# PC 17:2_20:4

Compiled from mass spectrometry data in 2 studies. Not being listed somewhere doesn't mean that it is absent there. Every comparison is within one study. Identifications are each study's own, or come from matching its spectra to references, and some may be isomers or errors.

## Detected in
- dedifferentiated liposarcoma cells (Homo sapiens): 1 study
- blood plasma (Rattus norvegicus): 1 study

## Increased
- blood plasma of rats fed a low-fat control diet; after meal vs before meal, control low-fat diet: 1.5-fold (n=10)
- blood plasma of rats fed a high-fat diet vs blood plasma of rats fed a low-fat control diet; high-fat diet vs low-fat control diet, before meal: 1.6-fold (n=10)